**Mbnl1 (Muscleblind-like protein 1) in Mus musculus [Q9JKP5]**

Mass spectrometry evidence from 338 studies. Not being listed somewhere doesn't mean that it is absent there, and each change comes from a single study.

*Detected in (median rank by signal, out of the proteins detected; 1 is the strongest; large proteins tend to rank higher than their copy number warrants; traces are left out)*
* posterior presomitic mesoderm — rank 130 of 7800 (1 study)
* cardiac outflow tract — rank 250 of 6200 (1 study)
* induced regulatory T cells — rank 330 of 3800 (1 study)
* IMG microglial cells — rank 500 of 7700 (2 studies, 380 to 620)
* immortalized bone marrow-derived macrophages — rank 410 of 3500 (3 studies, 370 to 410)
* RAW264.7 cells — rank 540 of 4900 (3 studies, 270 to 840)
* CD4+ T cells — rank 650 of 7100 (7 studies, 260 to 1100)
* natural killer cells — rank 550 of 4600 (1 study)
* microglia — rank 640 of 6100 (8 studies, middle half 530 to 870)
* Th2 cells — rank 700 of 7100 (1 study)
* T cells — rank 540 of 4000 (3 studies, 410 to 540)
* AML cells — rank 690 of 5600 (1 study)
* blood progenitor cells — rank 850 of 8300 (1 study)
* marginal zone B cells — rank 660 of 4900 (1 study)
* splenic marginal zone B cells — rank 660 of 4900 (1 study)
* spleen T cells — rank 560 of 3300 (1 study)
* leukemia stem cells — rank 770 of 6100 (2 studies, 540 to 1000)
* activated splenocytes — rank 710 of 5000 (1 study)
* preMegE bone marrow progenitors — rank 660 of 4200 (1 study)
* thymus — rank 900 of 7800 (3 studies, 590 to 2300)
* quadriceps muscle — rank 680 of 4200 (2 studies, 580 to 790)
* preCFU-E bone marrow progenitors — rank 720 of 4400 (1 study)
* Hoxb8-derived macrophages — rank 710 of 4300 (1 study)
* CD8+ T cells — rank 910 of 6500 (12 studies, middle half 560 to 1400)
* hematopoietic stem cells — rank 780 of 4900 (2 studies, 650 to 920)
* Ba/F3 cells — rank 700 of 3900 (2 studies, 560 to 850)
* lung tumor — rank 850 of 5500 (1 study)
* cytotoxic T cells — rank 920 of 6600 (5 studies, 28 to 1000)
* spleen — rank 910 of 6100 (9 studies, middle half 780 to 1800)
* spleen B cells — rank 930 of 5900 (2 studies, 860 to 1000)
* Hoxb8-FL cells — rank 630 of 2600 (1 study)
* pancreatic cancer cells — rank 1000 of 7100 (1 study)
* MutuDC cells — rank 1000 of 6400 (1 study)
* B cells — rank 1000 of 6800 (2 studies, 780 to 1300)
* C2C12 myotubes — rank 890 of 4700 (2 studies, 760 to 1000)
* lymph node T cells — rank 1100 of 7000 (1 study)
* hematopoietic progenitor cells — rank 1100 of 6600 (1 study)
* peritoneal macrophages — rank 1100 of 6800 (1 study)
* muscle — rank 850 of 3500 (2 studies, 560 to 1100)
* blood basophils — rank 880 of 3700 (1 study)
* gastrocnemius muscle — rank 940 of 4100 (3 studies, 460 to 1500)
* bone marrow pro/pre-B cells — rank 950 of 4200 (1 study)
* bone marrow monocytes — rank 950 of 4100 (1 study)
* peritoneal exudate cells — rank 1000 of 4700 (1 study)
* naive CD8+ T cells — rank 1000 of 4700 (2 studies, 530 to 1500)
* mIMCD-3 cells — rank 1100 of 5100 (2 studies, 1000 to 1200)
* naive CD4+ T cells — rank 750 of 2300 (2 studies, 520 to 980)
* cochlea — rank 560 of 1300 (1 study)
* bone marrow — rank 1200 of 5700 (2 studies, 990 to 1400)
* cultured microglia — rank 1300 of 7000 (1 study)
* CT26 cells — rank 740 of 2100 (1 study)
* splenic red pulp macrophages — rank 1300 of 6400 (1 study)
* aorta — rank 1100 of 4400 (3 studies, 1000 to 1200)
* mast cells — rank 1300 of 6600 (1 study)
* Pfa1 embryonic fibroblasts — rank 740 of 1900 (1 study)
* bone marrow-derived macrophages — rank 1200 of 4800 (10 studies, middle half 930 to 1600)
* epididymal white adipose tissue — rank 1200 of 4800 (3 studies, 1100 to 4600)
* kidney abscess (Mus musculus with Staphylococcus aureus) — rank 790 of 2100 (1 study)
* blood myeloid cells — rank 1300 of 6000 (1 study)
* intestine — rank 1600 of 8000 (1 study)
* lung neutrophils — rank 1100 of 3800 (1 study)
* gonadal white adipocytes — rank 1600 of 7600 (1 study)
* NIH-3T3 cells — rank 1200 of 4300 (5 studies, 1000 to 2900)
* NCU10K cells — rank 1100 of 3600 (1 study)
* GT1-7 cells — rank 1100 of 3700 (1 study)
* thoracic aorta — rank 1700 of 7900 (1 study)
* left ventricle — rank 1300 of 4800 (3 studies, 1300 to 2200)
* LSK hematopoietic stem and progenitor cells — rank 740 of 1500 (1 study)
* testis — rank 1800 of 8900 (2 studies, 1600 to 2000)
* glomerulus — rank 1400 of 5200 (4 studies, 980 to 2000)
* preosteoclasts — rank 1400 of 5600 (1 study)
* pancreatic epithelial cells — rank 1400 of 5400 (1 study)
* cortical thymic epithelial cells — rank 1100 of 2900 (1 study)
* small cell lung cancer cells — rank 1500 of 5700 (1 study)
* ML-1 cells — rank 1700 of 7000 (1 study)
* alveolar type 2 cells — rank 1200 of 3700 (1 study)
* left atrium — rank 1500 of 5500 (1 study)
* synovial fluid cells — rank 1100 of 3100 (1 study)
* dorsal root ganglion — rank 1600 of 6600 (2 studies, 1400 to 1900)
* reticulocytes — rank 900 of 2000 (1 study)
* renal proximal tubule cells — rank 920 of 2000 (1 study)
* embryonic fibroblasts — rank 1500 of 5500 (17 studies, middle half 1200 to 2500)
* Neuro-2a cells — rank 1200 of 3500 (3 studies, 180 to 1900)
* activated B cells — rank 1800 of 7800 (2 studies, 1300 to 2400)
* hepatocytes — rank 1300 of 3900 (3 studies, 1000 to 2000)
* KP-1 cells — rank 1300 of 3600 (1 study)
* tibialis anterior muscle — rank 1200 of 3000 (1 study)
* LLC cells — rank 1600 of 5500 (1 study)
* neural stem cells — rank 1400 of 4000 (1 study)
* right atrium — rank 1700 of 5500 (1 study)
* B16 cells — rank 1700 of 5600 (1 study)
* Hoxb8 progenitor cells — rank 1600 of 4800 (1 study)
* KPK cells — rank 1400 of 3700 (1 study)
* fibroblasts — rank 1800 of 6400 (2 studies, 1100 to 2500)
* osteoclasts — rank 1300 of 3400 (1 study)
* E0771 cells — rank 1800 of 6000 (1 study)
* skeletal muscle — rank 1500 of 3800 (7 studies, 880 to 2600)
* Pfa1 cells — rank 1500 of 4100 (1 study)
* abscess interface (Mus musculus with Staphylococcus aureus) — rank 1100 of 2200 (1 study)
* RIL-175 cells — rank 1000 of 1900 (1 study)
* MIN6 cells — rank 1400 of 3000 (1 study)
* monocytic MDSCs — rank 1100 of 1900 (1 study)
* Hepa 1-6 cells — rank 2000 of 6100 (2 studies, 1100 to 2900)
* thalamus — rank 2400 of 8800 (1 study)
* right ventricle — rank 1800 of 5000 (2 studies, 1500 to 2100)
* liver sinusoidal endothelial cells — rank 2100 of 6500 (1 study)
* pancreatic islets — rank 2200 of 7000 (2 studies, 1300 to 3100)
* LM3 cells — rank 2000 of 5800 (1 study)
* colon — rank 1900 of 4800 (7 studies, 910 to 2400)
* sciatic nerve — rank 2200 of 6800 (2 studies, 1900 to 2500)
* kidney medullary cells — rank 1700 of 4200 (1 study)
* lung — rank 1700 of 3800 (12 studies, middle half 1400 to 2100)
* bEnd.3 cells — rank 2000 of 5300 (2 studies, 900 to 3100)
* kidney glomerulus — rank 2600 of 8800 (1 study)
* heart — rank 1700 of 3800 (16 studies, middle half 1300 to 2300)
* immortalized macrophages — rank 2000 of 4900 (1 study)
* liver — rank 2100 of 5400 (39 studies, middle half 1500 to 2800)
* Hoxb8-derived neutrophils — rank 1800 of 3900 (1 study)
* peritoneal mast cells — rank 2000 of 4700 (1 study)
* intestinal organoids — rank 1900 of 4600 (1 study)
* spinal cord — rank 1700 of 3500 (3 studies, 1700 to 2100)
* bone marrow neutrophils — rank 1800 of 3800 (2 studies, 930 to 2700)
* cecum — rank 1900 of 4200 (1 study)
* cerebellum — rank 2000 of 4500 (4 studies, 1200 to 4500)
* alveolar macrophages — rank 1900 of 4000 (1 study)
* Th17 cells — rank 2000 of 4600 (2 studies, 850 to 3200)
* brown adipose tissue — rank 2100 of 4700 (2 studies, 1800 to 2400)
* heart left ventricle — rank 2100 of 4600 (2 studies, 1100 to 3000)
* brain — rank 2300 of 5600 (8 studies, middle half 1800 to 3700)
* colon epithelium (Mus musculus with Citrobacter rodentium) — rank 2500 of 6300 (1 study)
* cerebral cortex — rank 2500 of 6700 (2 studies, 2300 to 2800)
* soleus muscle — rank 2100 of 4200 (3 studies, 1600 to 2300)
* astrocytes — rank 2600 of 6800 (2 studies, 2100 to 3200)
* hypothalamus — rank 2500 of 6200 (2 studies)
* 3T3-L1 adipocytes — rank 1800 of 3000 (1 study)
* glomerular endothelial cells — rank 2100 of 4000 (1 study)
* sublingual gland — rank 2100 of 3900 (1 study)
* striatum — rank 2800 of 6700 (2 studies, 2100 to 3600)
* prefrontal cortex — rank 2400 of 4900 (2 studies, 2100 to 2700)
* spinal cord macrophages — rank 3200 of 8400 (1 study)
* CLU177 cells — rank 2300 of 4100 (1 study)
* BV-2 cells — rank 2800 of 6100 (4 studies, 1300 to 3700)
* adipose tissue — rank 2900 of 6500 (1 study)
* retina — rank 2500 of 4600 (4 studies, 1500 to 4400)
* cortical cultures — rank 2400 of 4200 (1 study)
* primary hepatocytes — rank 2600 of 4900 (2 studies, 2200 to 3000)
* subcutaneous white adipose tissue — rank 3100 of 6900 (2 studies, 1600 to 4500)
* cortical GFP-negative cells — rank 2500 of 4700 (1 study)
* heart infarct border zone — rank 2000 of 2900 (1 study)
* circle of Willis — rank 2400 of 4000 (1 study)
* brain endothelial cells — rank 2500 of 4300 (3 studies, 1800 to 2700)
* cortical cultures (Mus musculus with Human alphaherpesvirus 1) — rank 2400 of 4100 (1 study)
* cortico-hippocampal neurons — rank 2400 of 4000 (1 study)
* Y1 cells — rank 2300 of 3400 (1 study)
* back skin — rank 2400 of 3600 (1 study)
* N9 microglia — rank 3200 of 6300 (1 study)
* pancreas — rank 3500 of 7400 (2 studies, 2600 to 4500)
* liver endothelial cells — rank 2700 of 4100 (1 study)
* NSC-34 cells — rank 3400 of 6300 (1 study)
* kidney — rank 3300 of 5800 (7 studies, 1400 to 5800)
* hippocampal neurons — rank 3900 of 8000 (1 study)
* cortical astrocytes — rank 3600 of 6500 (1 study)
* hippocampus — rank 3300 of 4900 (3 studies, 1800 to 3800)
* lung fibroblasts — rank 4100 of 7100 (1 study)
* spermatocytes — rank 4300 of 7000 (1 study)
* ileum — rank 4000 of 6100 (1 study)
* spinal cord stem cell cultures — rank 4500 of 7700 (1 study)
* spermatogonia — rank 4700 of 7300 (1 study)
* bone marrow inflammatory monocytes — rank 4600 of 6700 (1 study)
* somites — rank 5200 of 7500 (1 study)
* anterior presomitic mesoderm — rank 5200 of 7500 (1 study)
* cortical neurons — rank 5900 of 8600 (1 study)

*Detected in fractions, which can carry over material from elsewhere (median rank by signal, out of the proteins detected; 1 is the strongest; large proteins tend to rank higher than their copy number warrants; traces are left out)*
* dental epithelium, cytoplasm — rank 15 of 790 (1 study)
* RAW264.7 cells, phagosomes — rank 44 of 2800 (1 study)
* iKras PDAC cells, RNA-bound proteins (OOPS interface) — rank 230 of 2200 (1 study)
* dental epithelium, nucleus — rank 270 of 2000 (1 study)
* lung, nuclear extract — rank 760 of 7400 (1 study)
* bone marrow, membranes — rank 910 of 8500 (1 study)
* liver, nuclear extract — rank 830 of 6500 (1 study)
* Engelbreth-Holm-Swarm sarcoma, extracellular matrix — rank 460 of 1600 (1 study)
* iKras PDAC cells, OOPS organic phase — rank 640 of 2600 (1 study)
* kidney, nuclear extract — rank 1100 of 7200 (1 study)
* bone marrow, cytoplasm — rank 1100 of 7300 (1 study)
* J774 macrophages, light membranes — rank 750 of 3100 (1 study)
* liver, pericentric heterochromatin — rank 630 of 2100 (1 study)
* liver, nucleus — rank 720 of 2800 (1 study)
* liver, extracellular matrix — rank 770 of 2800 (1 study)
* GT1-7 cells, light organelle pellet — rank 930 of 3500 (1 study)
* GT1-7 cells, mitochondria — rank 1000 of 3400 (1 study)
* striatum, synaptosomes — rank 2300 of 7800 (1 study)

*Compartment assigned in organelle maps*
* nucleus — liver

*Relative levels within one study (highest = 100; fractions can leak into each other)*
* spleen 100, thymus 84, lung 23
* microglia 100, cultured microglia 34, BV-2 cells 4
* liver 100, kidney 61, brain 46
* dorsal root ganglion 100, sciatic nerve 63, dorsal spinal cord 46, paw skin 46

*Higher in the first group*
* Myc knockout vs control, in splenic follicular B cells from mice, sorted and activated in culture with anti-IgM and IL-4 for 24 h: 1.6x (n=3)
* Compound 27 Elovl1 inhibitor (7 days) vs vehicle, in membrane fraction of bone marrow cells from INR leukemic mice co-cultured with bone marrow endothelial cells: 2.4x (n=3)
* lysolecithin lesion at 14 dpi vs no injection, in corpus callosum of mice: 1.5x (n=5)
* Barth syndrome model vs wild type, both given solvent, in heart tissue of mice: quantified only in Barth model (n=3)
* high-fat diet-induced obesity vs chow-fed control, in inguinal white adipose tissue of adult male C57BL/6J mice: 3.1x (n=5)
* wild-type Citrobacter rodentium infection vs uninfected, in intestinal epithelial cells isolated from the colon of mice: 1.4x (n=2)
* unilateral ureteral obstruction vs sham operation, in kidney of adult mice: 2.1x (n=5)
* Bothrops jararaca venom (3 h) vs saline, in lung of mice: 1.5x (n=6)
* IgE and IL-33 vs untreated, in cultured primary mouse mast cells: 1.7x (n=4)
* IL-4 and IL-33 vs untreated, in cultured primary mouse mast cells: 1.9x (n=4)
* IgE, IL-4 and IL-33 vs untreated, in cultured primary mouse mast cells: 2x (n=4)

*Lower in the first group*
* LPS + IL-4 stimulation vs naive, in primary B cells from mouse lymph nodes, activated in culture: 2.1x (n=3)
* activated vs naive, in primary B cells from mouse lymph nodes: 1.8x (n=3)
* LPS and IL-4 (24 h) vs naive, in CD19+ B cells sorted from lymph nodes of adult C57BL/6 mice: 1.8x (n=3)
* anti-IgM + anti-CD40 + IL-4 (40 h) vs naive, in B cells purified from lymph nodes of adult C57BL/6 mice: 1.7x (n=3)
* anti-IgM + IL-4 (40 h) vs naive, in B cells purified from lymph nodes of adult C57BL/6 mice: 1.6x (n=3)
* CD3/CD28 activation for 24 h vs non-stimulated, empty vector, in primary CD4+ T cells from mice transduced with an empty vector: 1.5x (n=4)
* day 3 vs day 0 of reprogramming, wild-type, in mouse embryonic fibroblasts and early iPSC colonies during reprogramming with Yamanaka factors: 1.7x (n=3)
* bleomycin vs saline, in Vcan heterozygous mice, in lung tissue of mice: 1.6x (n=3)
* 24 h activation with anti-CD3/CD28 vs resting, young mice, in naive CD4+ T cells purified from spleens of mice: 1.6x (n=3)
* beta-cell Atg7 knockout vs littermate control, in islets of Langerhans from young adult mice: 1.4x (n=3)
* 24 h 2D culture of primary hepatocytes vs whole liver, in primary hepatocytes isolated from liver of adult male C57BL/6NTac mice and 2D-cultured vs liver of adult male C57BL/6NTac mice: 2.5x (n=8)
* zygotene vs leptotene spermatocytes, in sorted male germ cells from mouse testis: 3.3x (n=3)

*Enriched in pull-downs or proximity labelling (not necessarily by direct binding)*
* UV cross-linked vs non-cross-linked, wild type, in RNA-bound peptides from brain cells of 12-week-old wild-type and R6/2 Huntington's disease model mice: 170x (n=5)
* UV cross-linked vs non-cross-linked, R6/2 model, in RNA-bound peptides from brain cells of 12-week-old wild-type and R6/2 Huntington's disease model mice: quantified only in HD UV (n=5)
* GST-Zfp697 pull-down vs GST alone, in GST pull-downs from nuclear extracts of livers of adult male C57BL/6N mice: quantified only in GST-Zfp697 (n=3)
* CLOCK pull-down vs IgG control, ZT4, in chromatin immunoprecipitates from formaldehyde-crosslinked lung of C57BL/6N mice: 2.2x (n=3)
* UV-crosslinked vs non-crosslinked oligo-dT pull-down, hypoxia, in oligo-dT pull-downs of mRNA-bound proteins from mouse mIMCD-3 cells: quantified only in hypoxia crosslinked (n=3)
* wild-type SFPQ pull-down vs empty vector, in co-immunoprecipitations from mouse N2A cells expressing HA-tagged human SFPQ variants or empty vector: 2.9x (n=4)
* altSFPQ pull-down vs empty vector, in co-immunoprecipitations from mouse N2A cells expressing HA-tagged human SFPQ variants or empty vector: 3.1x (n=4)
* NLS-truncated SFPQ pull-down vs empty vector, in co-immunoprecipitations from mouse N2A cells expressing HA-tagged human SFPQ variants or empty vector: 3x (n=4)
* wild-type SFPQ pull-down vs empty vector, both under oxidative stress, in co-immunoprecipitations from mouse N2A cells expressing HA-tagged human SFPQ variants or empty vector: 2.3x (n=4)
* altSFPQ pull-down vs empty vector, both under oxidative stress, in co-immunoprecipitations from mouse N2A cells expressing HA-tagged human SFPQ variants or empty vector: 2.1x (n=4)
* SSBP1 antibody vs PABPC1 antibody, in antibody-guided proximity-labeling pull-downs from mouse RAW264.7 macrophage cells: 4.7x (n=3)
* TurboID-TTP pull-down vs TurboID alone, both after LPS for 4 h, in streptavidin pull-downs of biotinylated proteins from mouse RAW264.7 macrophage cells expressing TurboID: 2.2x (n=3)

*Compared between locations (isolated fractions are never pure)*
* dorsal spinal cord vs dorsal root ganglia, in Mus musculus: 1.9x lower (n=6)
* abscess vs cortex, 4 days post infection, in Mus musculus: 3.1x higher (n=3)
* liver vs brain, in Mus musculus: 2.2x higher (n=2)
* lung vs kidney, in Mus musculus: quantified only in lung (n=3)
* sorted mast cells vs total peritoneal exudate cells, in Mus musculus: 3x lower (n=6)
* podocytes vs endothelial cells, in Mus musculus: 1.7x lower (n=5)
* TIS vs parental cell lysate, in Mus musculus T-cell blasts: 3.3x higher (n=3)
* exosomes vs parental cell lysate, in Mus musculus T-cell blasts: 4.8x higher (n=3)
* TIS vs parental cell lysate, in Mus musculus T-cell blasts: 4.5x higher (n=3)
* exosomes vs parental cell lysate, in Mus musculus T-cell blasts: 2x higher (n=3)